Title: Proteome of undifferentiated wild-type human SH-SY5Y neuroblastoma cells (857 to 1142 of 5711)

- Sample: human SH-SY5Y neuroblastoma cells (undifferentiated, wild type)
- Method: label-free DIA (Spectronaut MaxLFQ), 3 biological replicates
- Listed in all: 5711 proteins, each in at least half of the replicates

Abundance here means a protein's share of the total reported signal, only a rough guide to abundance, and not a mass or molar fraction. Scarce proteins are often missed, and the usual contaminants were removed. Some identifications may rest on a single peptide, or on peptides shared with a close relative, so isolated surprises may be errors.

Rank,Symbol,Name,Amount (%)
857,NUP107,Nuclear pore complex protein Nup107,0.014
858,RPA2,Replication protein A 32 kDa subunit,0.014
859,DNAJB11,DnaJ homolog subfamily B member 11,0.014
860,FLOT2,Flotillin-2,0.014
861,SLC25A12,"Electrogenic aspartate/glutamate antiporter SLC25A12, mitochondrial",0.013
862,CNOT1,CCR4-NOT transcription complex subunit 1,0.013
863,SF1,Splicing factor 1,0.013
864,PLOD3,Multifunctional procollagen lysine hydroxylase and glycosyltransferase LH3,0.013
865,PRPF40A,Pre-mRNA-processing factor 40 homolog A,0.013
866,EEF1A2,Elongation factor 1-alpha 2,0.013
867,CAPZA2,F-actin-capping protein subunit alpha-2,0.013
868,LBR,Delta(14)-sterol reductase LBR,0.013
869,RBM25,RNA-binding protein 25,0.013
870,EIF5,Eukaryotic translation initiation factor 5,0.013
871,COPG2,Coatomer subunit gamma-2,0.013
872,ATP6V1B2,"V-type proton ATPase subunit B, brain isoform",0.013
873,SF3B6,Splicing factor 3B subunit 6,0.013
874,COX7A2,"Cytochrome c oxidase subunit 7A2, mitochondrial",0.013
875,KIF21A,Kinesin-like protein KIF21A,0.013
876,PDHA1,"Pyruvate dehydrogenase E1 component subunit alpha, somatic form, mitochondrial",0.013
877,PLAA,Phospholipase A-2-activating protein,0.013
878,MYO1C,Unconventional myosin-Ic,0.013
879,IDE,Insulin-degrading enzyme,0.013
880,PSMD4,26S proteasome non-ATPase regulatory subunit 4,0.013
881,DPM1,Dolichol-phosphate mannosyltransferase subunit 1,0.013
882,RO60,RNA-binding protein RO60,0.013
883,TBCD,Tubulin-specific chaperone D,0.013
884,PGLS,6-phosphogluconolactonase,0.013
885,DIS3,Exosome complex exonuclease RRP44,0.013
886,NAXE,NAD(P)H-hydrate epimerase,0.013
887,SART1,U4/U6.U5 tri-snRNP-associated protein 1,0.013
888,PFDN5,Prefoldin subunit 5,0.013
889,RPA3,Replication protein A 14 kDa subunit,0.013
890,DOCK7,Dedicator of cytokinesis protein 7,0.013
891,GATD3,"Glutamine amidotransferase-like class 1 domain-containing protein 3, mitochondrial",0.013
892,SEC24C,Protein transport protein Sec24C,0.013
893,DYNLRB1,Dynein light chain roadblock-type 1,0.013
894,RPL34,Large ribosomal subunit protein eL34,0.013
895,SH3BGRL,Adapter SH3BGRL,0.013
896,TBCB,Tubulin-folding cofactor B,0.013
897,PIR,Pirin,0.013
898,DNAJC9,DnaJ homolog subfamily C member 9,0.013
899,PSAT1,Phosphoserine aminotransferase,0.013
900,COPE,Coatomer subunit epsilon,0.013
901,CAP2,Adenylyl cyclase-associated protein 2,0.013
902,SCCPDH,Saccharopine dehydrogenase-like oxidoreductase,0.013
903,UBE2V1,Ubiquitin-conjugating enzyme E2 variant 1,0.013
904,ATP13A1,Endoplasmic reticulum transmembrane helix translocase,0.013
905,BAX,Apoptosis regulator BAX,0.013
906,NDUFB10,NADH dehydrogenase [ubiquinone] 1 beta subcomplex subunit 10,0.013
907,JPT1,Jupiter microtubule associated homolog 1,0.012
908,AIMP1,Aminoacyl tRNA synthase complex-interacting multifunctional protein 1,0.012
909,PSMB1,Proteasome subunit beta type-1,0.012
910,SMARCE1,SWI/SNF-related matrix-associated actin-dependent regulator of chromatin subfamily E member 1,0.012
911,OXSR1,Serine/threonine-protein kinase OSR1,0.012
912,USP7,Ubiquitin carboxyl-terminal hydrolase 7,0.012
913,COPS2,COP9 signalosome complex subunit 2,0.012
914,RPL29,Large ribosomal subunit protein eL29,0.012
915,ABCB1,ATP-dependent translocase ABCB1,0.012
916,UBR4,E3 ubiquitin-protein ligase UBR4,0.012
917,NUP214,Nuclear pore complex protein Nup214,0.012
918,PPP2R1B,Serine/threonine-protein phosphatase 2A 65 kDa regulatory subunit A beta isoform,0.012
919,CAPNS1,Calpain small subunit 1,0.012
920,UMPS,Uridine 5'-monophosphate synthase,0.012
921,SNX1,Sorting nexin-1,0.012
922,MTREX,Exosome RNA helicase MTR4,0.012
923,SEC22B,Vesicle-trafficking protein SEC22b,0.012
924,LARP1,La-related protein 1,0.012
925,VDAC3,Non-selective voltage-gated ion channel VDAC3,0.012
926,CPT1A,"Carnitine O-palmitoyltransferase 1, liver isoform",0.012
927,CPNE3,Copine-3,0.012
928,PGAM5,"Serine/threonine-protein phosphatase PGAM5, mitochondrial",0.012
929,MANF,Mesencephalic astrocyte-derived neurotrophic factor,0.012
930,UCHL5,Ubiquitin carboxyl-terminal hydrolase isozyme L5,0.012
931,TRMT112,Multifunctional methyltransferase subunit TRM112-like protein,0.012
932,FAU,Ubiquitin-like FUBI-ribosomal protein eS30 fusion protein,0.012
933,MOGS,Mannosyl-oligosaccharide glucosidase,0.012
934,SSR4,Translocon-associated protein subunit delta,0.012
935,DDX18,ATP-dependent RNA helicase DDX18,0.012
936,UQCRC2,"Cytochrome b-c1 complex subunit 2, mitochondrial",0.012
937,ARPC5,Actin-related protein 2/3 complex subunit 5,0.012
938,XPO5,Exportin-5,0.012
939,TOR1AIP1,Torsin-1A-interacting protein 1,0.012
940,PLCG1,"1-phosphatidylinositol 4,5-bisphosphate phosphodiesterase gamma-1",0.012
941,DNM2,Dynamin-2,0.012
942,TOP2A,DNA topoisomerase 2-alpha,0.012
943,FKBP10,Peptidyl-prolyl cis-trans isomerase FKBP10,0.012
944,IRGQ,Immunity-related GTPase family Q protein,0.012
945,DTYMK,Thymidylate kinase,0.012
946,SLC25A24,Mitochondrial adenyl nucleotide antiporter SLC25A24,0.012
947,NUP133,Nuclear pore complex protein Nup133,0.012
948,CBX1,Chromobox protein homolog 1,0.012
949,EHD1,EH domain-containing protein 1,0.012
950,PGM2,Phosphopentomutase,0.012
951,KYAT3,Kynurenine--oxoglutarate transaminase 3,0.012
952,CIAPIN1,Anamorsin,0.012
953,NUCKS1,Nuclear ubiquitous casein and cyclin-dependent kinase substrate 1,0.012
954,PMPCB,Mitochondrial-processing peptidase subunit beta,0.012
955,AFG3L2,Mitochondrial inner membrane m-AAA protease component AFG3L2,0.012
956,OGDH,2-oxoglutarate dehydrogenase complex component E1,0.012
957,HM13,Signal peptide peptidase,0.012
958,TCEA1,Transcription elongation factor A protein 1,0.012
959,CPNE1,Copine-1,0.012
960,ATP5ME,"ATP synthase F(0) complex subunit e, mitochondrial",0.012
961,DPYSL4,Dihydropyrimidinase-related protein 4,0.011
962,SRP72,Signal recognition particle subunit SRP72,0.011
963,CLINT1,Clathrin interactor 1,0.011
964,DDX23,Probable ATP-dependent RNA helicase DDX23,0.011
965,NIPSNAP1,Protein NipSnap homolog 1,0.011
966,ABCE1,ATP-binding cassette sub-family E member 1,0.011
967,SNW1,SNW domain-containing protein 1,0.011
968,GLS,"Glutaminase kidney isoform, mitochondrial",0.011
969,DNMT1,DNA (cytosine-5)-methyltransferase 1,0.011
970,KLC1,Kinesin light chain 1,0.011
971,RRBP1,Ribosome-binding protein 1,0.011
972,BSG,Basigin,0.011
973,PC,"Pyruvate carboxylase, mitochondrial",0.011
974,LUC7L,Putative RNA-binding protein Luc7-like 1,0.011
975,SERPINB6,Serpin B6,0.011
976,HPRT1,Hypoxanthine-guanine phosphoribosyltransferase,0.011
977,EMD,Emerin,0.011
978,BAG6,Large proline-rich protein BAG6,0.011
979,SUGP2,SURP and G-patch domain-containing protein 2,0.011
980,NOP2,28S rRNA (cytosine(4447)-C(5))-methyltransferase,0.011
981,XPNPEP1,Xaa-Pro aminopeptidase 1,0.011
982,SOD1,Superoxide dismutase [Cu-Zn],0.011
983,IMPDH1,Inosine-5'-monophosphate dehydrogenase 1,0.011
984,BOLA2,BolA-like protein 2,0.011
985,FLOT1,Flotillin-1,0.011
986,ARHGAP1,Rho GTPase-activating protein 1,0.011
987,EIF3J,Eukaryotic translation initiation factor 3 subunit J,0.011
988,LIMA1,LIM domain and actin-binding protein 1,0.011
989,SSR1,Translocon-associated protein subunit alpha,0.011
990,BTF3L4,Transcription factor BTF3 homolog 4,0.011
991,SNU13,NHP2-like protein 1,0.011
992,HIBADH,"3-hydroxyisobutyrate dehydrogenase, mitochondrial",0.011
993,CORO1C,Coronin-1C,0.011
994,AGK,"Acylglycerol kinase, mitochondrial",0.011
995,SMARCC2,SWI/SNF complex subunit SMARCC2,0.011
996,RBM14,RNA-binding protein 14,0.011
997,NDUFS3,"NADH dehydrogenase [ubiquinone] iron-sulfur protein 3, mitochondrial",0.011
998,RRP12,RRP12-like protein,0.011
999,XPO7,Exportin-7,0.011
1000,CNP,"2',3'-cyclic-nucleotide 3'-phosphodiesterase",0.011
1001,PRRC2C,Protein PRRC2C,0.011
1002,ISYNA1,Inositol-3-phosphate synthase 1,0.011
1003,BTF3,Transcription factor BTF3,0.011
1004,GNAI2,Guanine nucleotide-binding protein G(i) subunit alpha-2,0.011
1005,AP1M1,AP-1 complex subunit mu-1,0.011
1006,CCDC47,PAT complex subunit CCDC47,0.011
1007,MLEC,Malectin,0.011
1008,ATXN2L,Ataxin-2-like protein,0.011
1009,CHAMP1,Chromosome alignment-maintaining phosphoprotein 1,0.011
1010,SART3,"Isoform of Q15020, Squamous cell carcinoma antigen recognized by T-cells 3",0.011
1011,UBE2K,Ubiquitin-conjugating enzyme E2 K,0.011
1012,ADGRL2,Adhesion G protein-coupled receptor L2,0.011
1013,RRM1,Ribonucleoside-diphosphate reductase large subunit,0.011
1014,NAPA,Alpha-soluble NSF attachment protein,0.011
1015,SF3A3,Splicing factor 3A subunit 3,0.011
1016,AK1,Adenylate kinase isoenzyme 1,0.011
1017,DYNC1LI1,Cytoplasmic dynein 1 light intermediate chain 1,0.011
1018,PMVK,Phosphomevalonate kinase,0.011
1019,PIN4,Peptidyl-prolyl cis-trans isomerase NIMA-interacting 4,0.011
1020,AP2B1,AP-2 complex subunit beta,0.011
1021,PWP2,Periodic tryptophan protein 2 homolog,0.011
1022,CAPN1,Calpain-1 catalytic subunit,0.011
1023,PSMD14,26S proteasome non-ATPase regulatory subunit 14,0.011
1024,PDS5A,Sister chromatid cohesion protein PDS5 homolog A,0.011
1025,EIF1AY/EIF1AX,"Eukaryotic translation initiation factor 1A, Y-chromosomal",0.011
1026,PRPSAP2,Phosphoribosyl pyrophosphate synthase-associated protein 2,0.011
1027,HSP90AB4P,Putative heat shock protein HSP 90-beta 4,0.011
1028,PPID,Peptidyl-prolyl cis-trans isomerase D,0.011
1029,SLC3A2,Amino acid transporter heavy chain SLC3A2,0.011
1030,RAB6A,Ras-related protein Rab-6A,0.011
1031,SCRN1,Secernin-1,0.011
1032,PSMA6,Proteasome subunit alpha type-6,0.011
1033,ATRX,Transcriptional regulator ATRX,0.011
1034,HMGN2,Non-histone chromosomal protein HMG-17,0.011
1035,EIF2B1,Translation initiation factor eIF2B subunit alpha,0.01
1036,EIF3H,Eukaryotic translation initiation factor 3 subunit H,0.01
1037,HEATR1,HEAT repeat-containing protein 1,0.01
1038,TJP1,Tight junction protein 1,0.01
1039,NUCB1,Nucleobindin-1,0.01
1040,MTDH,Protein LYRIC,0.01
1041,PPAT,Amidophosphoribosyltransferase,0.01
1042,NOMO3/NOMO2,BOS complex subunit NOMO3,0.01
1043,UQCRFS1,"Cytochrome b-c1 complex subunit Rieske, mitochondrial",0.01
1044,PRMT5,Protein arginine N-methyltransferase 5,0.01
1045,A0A1W2PNV4,"readthrough, Actin-related protein 2/3 complex subunit 1A",0.01
1046,RBM3,RNA-binding protein 3,0.01
1047,PIN1,Peptidyl-prolyl cis-trans isomerase NIMA-interacting 1,0.01
1048,IGF2R,Cation-independent mannose-6-phosphate receptor,0.01
1049,SNRNP40,U5 small nuclear ribonucleoprotein 40 kDa protein,0.01
1050,NKTR,NK-tumor recognition protein,0.01
1051,KLC2,Kinesin light chain 2,0.01
1052,SPAG9,C-Jun-amino-terminal kinase-interacting protein 4,0.01
1053,ACP1,Low molecular weight phosphotyrosine protein phosphatase,0.01
1054,KIF2A,Kinesin-like protein KIF2A,0.01
1055,GSTM3,Glutathione S-transferase Mu 3,0.01
1056,COX6C,Cytochrome c oxidase subunit 6C,0.01
1057,SCAMP3,Secretory carrier-associated membrane protein 3,0.01
1058,CPSF6,Cleavage and polyadenylation specificity factor subunit 6,0.01
1059,SCRIB,Protein scribble homolog,0.01
1060,DNAJC8,DnaJ homolog subfamily C member 8,0.01
1061,MPST,3-mercaptopyruvate sulfurtransferase,0.01
1062,SUMO1,Small ubiquitin-related modifier 1,0.01
1063,SH3PXD2B,SH3 and PX domain-containing protein 2B,0.01
1064,CYB5R3,NADH-cytochrome b5 reductase 3,0.01
1065,CTNNB1,Catenin beta-1,0.01
1066,ACAT2,"Acetyl-CoA acetyltransferase, cytosolic",0.01
1067,SH3GL1,Endophilin-A2,0.01
1068,GGCT,Gamma-glutamylcyclotransferase,0.01
1069,PPIL1,Peptidyl-prolyl cis-trans isomerase-like 1,0.01
1070,SLIRP,"SRA stem-loop-interacting RNA-binding protein, mitochondrial",0.01
1071,NOC2L,Nucleolar complex protein 2 homolog,0.0099
1072,CORO1B,Coronin-1B,0.0099
1073,SCP2,Sterol carrier protein 2,0.0099
1074,ANXA7,Annexin A7,0.0099
1075,SRM,Spermidine synthase,0.0099
1076,PFDN1,Prefoldin subunit 1,0.0099
1077,PCNP,PEST proteolytic signal-containing nuclear protein,0.0099
1078,POLR2B,DNA-directed RNA polymerase II subunit RPB2,0.0099
1079,AIP,AH receptor-interacting protein,0.0098
1080,SUGT1,Protein SGT1 homolog,0.0098
1081,AK3,"GTP:AMP phosphotransferase AK3, mitochondrial",0.0098
1082,TFAM,"Transcription factor A, mitochondrial",0.0098
1083,UBE2M,NEDD8-conjugating enzyme Ubc12,0.0098
1084,NAT10,RNA cytidine acetyltransferase,0.0098
1085,DSTN,Destrin,0.0098
1086,OPA1,"Dynamin-like GTPase OPA1, mitochondrial",0.0097
1087,EGFR,Epidermal growth factor receptor,0.0097
1088,CDK5,Cyclin-dependent kinase 5,0.0097
1089,CRMP1,Dihydropyrimidinase-related protein 1,0.0097
1090,GNPDA1,Glucosamine-6-phosphate deaminase 1,0.0096
1091,UTP14A,U3 small nucleolar RNA-associated protein 14 homolog A,0.0096
1092,DARS2,"Aspartate--tRNA ligase, mitochondrial",0.0096
1093,SFXN3,Sideroflexin-3,0.0096
1094,TMED4,Transmembrane emp24 domain-containing protein 4,0.0095
1095,PRCP,Lysosomal Pro-X carboxypeptidase,0.0095
1096,CEBPZ,CCAAT/enhancer-binding protein zeta,0.0095
1097,PTPA,Serine/threonine-protein phosphatase 2A activator,0.0095
1098,FIS1,Mitochondrial fission 1 protein,0.0094
1099,RPS27L,Ribosomal protein eS27-like,0.0094
1100,EDF1,Endothelial differentiation-related factor 1,0.0094
1101,MTAP,S-methyl-5'-thioadenosine phosphorylase,0.0094
1102,LIMCH1,LIM and calponin homology domains-containing protein 1,0.0094
1103,VAPB,Vesicle-associated membrane protein-associated protein B/C,0.0093
1104,U2AF1,Splicing factor U2AF 35 kDa subunit,0.0093
1105,SNX3,Sorting nexin-3,0.0093
1106,SIN3A,Paired amphipathic helix protein Sin3a,0.0093
1107,GRSF1,G-rich sequence factor 1,0.0093
1108,AGPS,"Alkyldihydroxyacetonephosphate synthase, peroxisomal",0.0093
1109,DDX27,Probable ATP-dependent RNA helicase DDX27,0.0092
1110,EIF4E,Eukaryotic translation initiation factor 4E,0.0092
1111,LUC7L3,Luc7-like protein 3,0.0092
1112,TOMM40,Mitochondrial import receptor subunit TOM40 homolog,0.0092
1113,UQCRC1,"Cytochrome b-c1 complex subunit 1, mitochondrial",0.0092
1114,MYG1,MYG1 exonuclease,0.0092
1115,RTN3,Reticulon-3,0.0092
1116,PRPF31,U4/U6 small nuclear ribonucleoprotein Prp31,0.0092
1117,PABPN1/BCL2L2,Polyadenylate-binding protein 2,0.0092
1118,RAB13,Ras-related protein Rab-13,0.0092
1119,NUP62,Nuclear pore glycoprotein p62,0.0091
1120,PPT1,Palmitoyl-protein thioesterase 1,0.0091
1121,TMA7B/TMA7,Translation machinery-associated protein 7B,0.0091
1122,RCN1,Reticulocalbin-1,0.0091
1123,ETFA,"Electron transfer flavoprotein subunit alpha, mitochondrial",0.0091
1124,CARS1,"Cysteine--tRNA ligase, cytoplasmic",0.009
1125,ELOC,Elongin-C,0.009
1126,AP3B1,AP-3 complex subunit beta-1,0.009
1127,GPS1,COP9 signalosome complex subunit 1,0.009
1128,PAPSS1,Bifunctional 3'-phosphoadenosine 5'-phosphosulfate synthase 1,0.009
1129,SNRPD1,Small nuclear ribonucleoprotein Sm D1,0.009
1130,MAPK1IP1L,MAPK-interacting and spindle-stabilizing protein-like,0.009
1131,STK24,Serine/threonine-protein kinase 24,0.009
1132,CSTF2,Cleavage stimulation factor subunit 2,0.009
1133,FKBP9,Peptidyl-prolyl cis-trans isomerase FKBP9,0.0089
1134,RHOA,Transforming protein RhoA,0.0089
1135,HDGFL2,Hepatoma-derived growth factor-related protein 2,0.0089
1136,SNX6,Sorting nexin-6,0.0089
1137,DDT,D-dopachrome decarboxylase,0.0089
1138,SMU1,WD40 repeat-containing protein SMU1,0.0089
1139,MYEF2,"Isoform of Q9P2K5, Myelin expression factor 2",0.0089
1140,SMARCD1,SWI/SNF-related matrix-associated actin-dependent regulator of chromatin subfamily D member 1,0.0088
1141,MAP2K6,Dual specificity mitogen-activated protein kinase kinase 6,0.0088
1142,HACD3,Very-long-chain (3R)-3-hydroxyacyl-CoA dehydratase 3,0.0088